**Phosphorylation sites in human PC-3 prostate cancer cells stimulated with clustered ephrin-A1-Fc versus Fc control**

PC-3 prostate adenocarcinoma cells were serum-starved overnight, then exposed for 20 minutes to clustered ephrin-A1-Fc or to an Fc fragment as control. Ephrin-A1 is a ligand of EphA2, a receptor tyrosine kinase that is autophosphorylated on binding and can dampen AKT and ERK signalling in cancer cells. Cells were metabolically labelled with light or heavy amino acids (SILAC), and phosphopeptides were enriched on titanium dioxide before mass spectrometry.

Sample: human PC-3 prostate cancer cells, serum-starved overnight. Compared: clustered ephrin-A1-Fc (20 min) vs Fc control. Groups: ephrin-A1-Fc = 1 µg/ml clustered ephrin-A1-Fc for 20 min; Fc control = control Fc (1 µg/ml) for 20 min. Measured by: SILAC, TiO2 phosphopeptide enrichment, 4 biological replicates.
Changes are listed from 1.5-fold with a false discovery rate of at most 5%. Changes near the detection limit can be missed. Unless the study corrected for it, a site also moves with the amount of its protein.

Of 7121 phosphorylation sites compared, 11 were higher and 31 lower in “ephrin-A1-Fc” than in “Fc control”.

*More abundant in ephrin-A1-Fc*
{"Gene": "SH2D7", "Site": "T155", "Protein id": "A6NKC9", "Fold": "18-fold"}
{"Gene": "EPHA2", "Site": "Y772", "Protein id": "P29317", "Fold": "8.8-fold"}
{"Gene": "EPHA2", "Site": "T771", "Protein id": "P29317", "Fold": "8.1-fold"}
{"Gene": "SHB", "Site": "Y246", "Protein id": "Q15464", "Fold": "5-fold"}
{"Gene": "EPHA2", "Site": "T593", "Protein id": "P29317", "Fold": "4.2-fold"}
{"Gene": "EPHA2", "Site": "T587", "Protein id": "P29317", "Fold": "4.2-fold"}
{"Gene": "SHB", "Site": "S247", "Protein id": "Q15464", "Fold": "4.1-fold"}
{"Gene": "EPHA2", "Site": "Y594", "Protein id": "P29317", "Fold": "3.7-fold"}
{"Gene": "FLNC", "Site": "S2236", "Protein id": "Q14315", "Fold": "2.9-fold"}
{"Gene": "PARD3", "Site": "Y1080", "Protein id": "Q8TEW0", "Fold": "2.6-fold"}
{"Gene": "SAMD4A", "Site": "S579", "Protein id": "J3QSW1", "Fold": "2.1-fold"}

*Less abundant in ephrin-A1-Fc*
{"Gene": "AFDN", "Site": "S1799", "Accession": "P55196", "Fold": "7.4-fold"}
{"Gene": "AKT1S1", "Site": "T246", "Accession": "Q96B36", "Fold": "5.9-fold"}
{"Gene": "AHNAK", "Site": "S135", "Accession": "Q09666", "Fold": "5.1-fold"}
{"Gene": "ZNF185", "Site": "S64", "Accession": "O15231", "Fold": "4.9-fold"}
{"Gene": "TBC1D4", "Site": "S588", "Accession": "O60343", "Fold": "3.6-fold"}
{"Gene": "AKT1S1", "Site": "S183", "Accession": "Q96B36", "Fold": "3.6-fold"}
{"Gene": "FLNC", "Site": "S2233", "Accession": "Q14315", "Fold": "3.5-fold"}
{"Gene": "MAPK1", "Site": "Y187", "Accession": "P28482", "Fold": "3.3-fold"}
{"Gene": "EEF2K", "Site": "S71", "Accession": "O00418", "Fold": "3.1-fold"}
{"Gene": "FAM21A", "Site": "S714", "Accession": "F8W7U3", "Fold": "3.1-fold"}
{"Gene": "MAF1", "Site": "S75", "Accession": "Q9H063", "Fold": "3-fold"}
{"Gene": "EEF2K", "Site": "S74", "Accession": "O00418", "Fold": "3-fold"}
{"Gene": "PLEC", "Site": "S4386", "Accession": "Q15149", "Fold": "2.9-fold"}
{"Gene": "PHLDB2", "Site": "S242", "Accession": "Q86SQ0", "Fold": "2.9-fold"}
{"Gene": "NDRG3", "Site": "S334", "Accession": "Q9UGV2", "Fold": "2.8-fold"}
{"Gene": "NDRG3", "Site": "T329", "Accession": "Q9UGV2", "Fold": "2.8-fold"}
{"Gene": "PFKFB2", "Site": "S483", "Accession": "O60825", "Fold": "2.7-fold"}
{"Gene": "CEP170", "Site": "S466", "Accession": "Q5SW79", "Fold": "2.7-fold"}
{"Gene": "PLEC", "Site": "S4389", "Accession": "Q15149", "Fold": "2.7-fold"}
{"Gene": "RPS6KB1", "Site": "S427", "Accession": "P23443", "Fold": "2.5-fold"}
{"Gene": "PFKFB2", "Site": "S466", "Accession": "O60825", "Fold": "2.5-fold"}
{"Gene": "PXN", "Site": "T136", "Accession": "P49023", "Fold": "2.5-fold"}
{"Gene": "EHBP1L1", "Site": "S310", "Accession": "Q8N3D4", "Fold": "2.5-fold"}
{"Gene": "PFKFB2", "Site": "T468", "Accession": "O60825", "Fold": "2.5-fold"}
{"Gene": "TBC1D4", "Site": "S569", "Accession": "O60343", "Fold": "2.4-fold"}
{"Gene": "LCP1", "Site": "S5", "Accession": "P13796", "Fold": "2.4-fold"}
{"Gene": "GTF2F1", "Site": "T304", "Accession": "E7EUG6", "Fold": "2.4-fold"}
{"Gene": "CDC42EP4", "Site": "S174", "Accession": "Q9H3Q1", "Fold": "2.3-fold"}
{"Gene": "LIMA1", "Site": "S225", "Accession": "Q9UHB6", "Fold": "2.3-fold"}
{"Gene": "AFF4", "Site": "S836", "Accession": "Q9UHB7", "Fold": "2.2-fold"}
{"Gene": "LAMTOR1", "Site": "S97", "Accession": "Q6IAA8", "Fold": "2.1-fold"}

Sites on EphA2 itself rise, including activation-loop Y772 and juxtamembrane Y594, as do sites on the adaptor SHB (Y246, S247). Falling sites include AKT targets (AKT1S1 T246, TBC1D4 S588), RPS6KB1 S427 and the ERK2 activation-loop Y187, which fits reduced AKT/mTOR and ERK signalling after receptor activation. Afadin S1799, an adherens junction protein, shows the largest drop; over 20 minutes, site changes more likely reflect phosphorylation than altered protein levels.